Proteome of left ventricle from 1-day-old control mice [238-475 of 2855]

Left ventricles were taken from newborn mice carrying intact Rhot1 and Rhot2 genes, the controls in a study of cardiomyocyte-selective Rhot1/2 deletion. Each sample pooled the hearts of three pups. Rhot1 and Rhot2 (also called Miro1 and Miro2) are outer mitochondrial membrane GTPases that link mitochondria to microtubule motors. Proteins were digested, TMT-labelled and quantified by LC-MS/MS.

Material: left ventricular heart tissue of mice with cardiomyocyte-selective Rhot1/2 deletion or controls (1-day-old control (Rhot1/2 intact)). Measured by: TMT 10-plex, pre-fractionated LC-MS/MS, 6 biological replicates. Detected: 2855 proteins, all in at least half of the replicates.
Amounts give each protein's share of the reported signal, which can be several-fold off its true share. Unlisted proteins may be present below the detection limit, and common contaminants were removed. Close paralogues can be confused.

Rank	Symbol	Protein id	Amount (ppm)
238	Rps6	P62754	1000
239	Unc45b	Q8CGY6	1000
240	Cyc1	Q9D0M3	1000
241	Rpl6	P47911	1000
242	Rps25	P62852	1000
243	Lta4h	P24527	1000
244	Cct7	P80313	1000
245	Park7	Q99LX0	1000
246	Ldb3	Q9JKS4	1000
247	Psma4	Q9R1P0	1000
248	Ndufa7	Q9Z1P6	1000
249	Ndufs2	Q91WD5	1000
250	Cct3	P80318	990
251	Suclg2	Q9Z2I8	990
252	Ndufa9	Q9DC69	990
253	Postn	Q62009	990
254	Lgals1	P16045	980
255	Hnrnpd	Q60668	980
256	Chchd3	Q9CRB9	970
257	Ndufs7	Q9DC70	960
258	Atp5pf	P97450	960
259	Rpl13a	P19253	950
260	Pgam1	Q9DBJ1	950
261	Rpl23a	P62751	950
262	Tagln2	Q9WVA4	950
263	Idh3g	P70404	950
264	Fga	E9PV24	940
265	Ppib	P24369	940
266	Trap1	Q9CQN1	940
267	Gdi2	Q61598	940
268	Rpl12	P35979	930
269	Hspb1	P14602	930
270	Rpl7	P14148	930
271	Rps10	P63325	920
272	Cycs	P62897	910
273	Ivd	Q9JHI5	900
274	Rpl32	P62911	900
275	Rpl7a	P12970	890
276	Prdx6	O08709	890
277	Myl6	Q60605	890
278	Rpl27	P61358	880
279	Dpysl3	Q62188	880
280	Atp5if1	O35143	880
281	Nono	Q99K48	880
282	Mtco2	P00405	880
283	Fermt2	Q8CIB5	870
284	Hnrnpc	Q9Z204	870
285	Txn	P10639	870
286	Decr1	Q9CQ62	870
287	Smyd1	P97443	870
288	Eci1	P42125	860
289	Ran	P62827	860
290	Pebp1	P70296	860
291	Rpl10/Rpl10l	Q6ZWV3	850
292	Fgg	Q8VCM7	850
293	Pkp2	Q9CQ73	850
294	Ndufa4	Q62425	850
295	Rpl30	P62889	850
296	Hnrnpf	Q9Z2X1	850
297	Gyg1	Q9R062	840
298	Rpl18a	P62717	840
299	Tkt	P40142	830
300	Rpl10a	P53026	830
301	Kpnb1	P70168	830
302	Cap2	Q9CYT6	830
303	Ech1	O35459	820
304	Fkbp4	P30416	820
305	Actn4	P57780	820
306	Ckap4	Q8BMK4	820
307	Rpl15	Q9CZM2	810
308	Ndufb10	Q9DCS9	810
309	Ndufa2	Q9CQ75	810
310	Trim28	Q62318	800
311	Eif5a	P63242	800
312	Calm3/Calm2/Calm1/…	P0DP28	800
313	Gatd3	Q9D172	800
314	Pdia6	Q922R8	790
315	Rpl13	P47963	790
316	Ywhaq	P68254	790
317	Rpl21	O09167	790
318	Glud1	P26443	780
319	Sfpq	Q8VIJ6	780
320	Dbi	P31786	780
321	Rps8	P62242	780
322	Ehd4	Q9EQP2	770
323	Stmn1	P54227	770
324	Mif	P34884	770
325	Fus	P56959	770
326	Ddx5	Q61656	760
327	Matr3	Q8K310	760
328	Psme1	P97371	760
329	Eprs1	Q8CGC7	760
330	Rplp1	P47955	750
331	Paics	Q9DCL9	740
332	Ahsg	P29699	740
333	Ndufs4	Q9CXZ1	740
334	Lonp1	Q8CGK3	740
335	Ndufv2	Q9D6J6	740
336	Ndufs5	Q99LY9	730
337	Ywhag	P61982	730
338	Pabpc1	P29341	730
339	Cpt2	P52825	730
340	Jup	Q02257	720
341	Oat	P29758	720
342	Ndufs8	Q8K3J1	720
343	Atp5me	Q06185	720
344	Aifm1	Q9Z0X1	700
345	Ppa1	Q9D819	690
346	Cisd1	Q91WS0	690
347	Eif4a1	P60843	690
348	Aldh2	P47738	690
349	Prdx3	P20108	690
350	Top2b	Q64511	680
351	Ctsd	P18242	680
352	Tln2	Q71LX4	680
353	Rpl26	P61255	680
354	Rpl35a	O55142	680
355	Atp5f1e	P56382	670
356	Flnb	Q80X90	670
357	St13	Q99L47	670
358	Slc25a13	Q9QXX4	670
359	Synpo2l	Q8BWB1	660
360	Rpl8	P62918	660
361	Idh1	O88844	660
362	Cd36	Q08857	660
363	Rpl28	P41105	660
364	Rps13	P62301	660
365	Rpl29	P47915	650
366	Kng1	O08677	650
367	Psmd2	Q8VDM4	650
368	H1-5	P43276	640
369	Myh4	Q5SX39	640
370	Rps5	P97461	640
371	Apoa4	P06728	640
372	Ndufs6	P52503	640
373	Hsdl2	Q2TPA8	630
374	Dnm1l	Q8K1M6	630
375	Prkar1a	Q9DBC7	630
376	Prdx5	P99029	630
377	Pa2g4	P50580	630
378	Rps23	P62267	620
379	Myl7	Q9QVP4	620
380	Dmd	P11531	620
381	Psma3	O70435	620
382	Ptges3	Q9R0Q7	610
383	Rdx	P26043	610
384	Esd	Q9R0P3	610
385	Tubb5	P99024	610
386	Septin7	O55131	610
387	Cav1	P49817	610
388	H1-2	P15864	600
389	Lama2	Q60675	600
390	Ndufa6	Q9CQZ5	600
391	Acot13	Q9CQR4	600
392	Psma7	Q9Z2U0	600
393	Rps11	P62281	600
394	Psma6	Q9QUM9	600
395	Psap	Q61207	600
396	Grpel1	Q99LP6	590
397	Dpysl2	O08553	580
398	Rps15a	P62245	580
399	Mtatp8	P03930	580
400	Pzp	Q61838	580
401	C3	P01027	570
402	Ahcy	P50247	570
403	Ak2	Q9WTP6	560
404	Eif3a	P23116	560
405	Ppif	Q99KR7	560
406	Tpm4	Q6IRU2	560
407	Rpl11	Q9CXW4	560
408	Lama4	P97927	560
409	Myoz2	Q9JJW5	550
410	Psmc3	O88685	550
411	Uqcrh	P99028	550
412	Atp5f1d	Q9D3D9	550
413	Prep	Q9QUR6	540
414	Csrp1	P97315	540
415	Ndufa5	Q9CPP6	540
416	Ddx39b	Q9Z1N5	540
417	Arpc2	Q9CVB6	530
418	Psma1	Q9R1P4	530
419	Acot2	Q9QYR9	530
420	Pfkp	Q9WUA3	530
421	Rpl9	P51410	530
422	Samm50	Q8BGH2	530
423	Hbb-y	P02104	530
424	Rrbp1	Q99PL5	530
425	Atp5mk	Q78IK2	530
426	Nid1	P10493	520
427	Hibch	Q8QZS1	520
428	Aldh6a1	Q9EQ20	520
429	Hint1	P70349	510
430	Atp5mf	P56135	510
431	Ttr	P07309	510
432	Nasp	Q99MD9	510
433	Hprt1	P00493	510
434	Rps12	P63323	500
435	Ndufb9	Q9CQJ8	500
436	Rps16	P14131	500
437	Ndufa12	Q7TMF3	500
438	Cttn	Q60598	500
439	Prmt1	Q9JIF0	500
440	Clic4	Q9QYB1	500
441	Apool	Q78IK4	490
442	Plin4	O88492	490
443	Cbx3	P23198	490
444	Pgd	Q9DCD0	490
445	Rps9	Q6ZWN5	490
446	Kif5b	Q61768	490
447	Syncrip	Q7TMK9	480
448	Itgb1	P09055	480
449	Pdhx	Q8BKZ9	480
450	Rpl17	Q9CPR4	480
451	S100a11	P50543	480
452	Calu	O35887	470
453	Rps18	P62270	470
454	Tbca	P48428	470
455	Ca2	P00920	470
456	Tubb4b/Tubb4a	P68372	470
457	Pkm	P52480	470
458	Hk2	O08528	470
459	Blmh	Q8R016	470
460	Tpm1	P58771	470
461	Ube2l3	P68037	470
462	Psmd1	Q3TXS7	460
463	Ptgr2	Q8VDQ1	460
464	Rpl34	Q9D1R9	460
465	Rps24	P62849	460
466	Psma5	Q9Z2U1	460
467	Psmb5	O55234	460
468	Rpl36a	P83882	460
469	Rps17	P63276	460
470	Pdlim5	Q8CI51	460
471	Dars1	Q922B2	450
472	Rab1a	P62821	450
473	Shmt2	Q9CZN7	450
474	Tomm70	Q9CZW5	450
475	Phpt1	Q9DAK9	450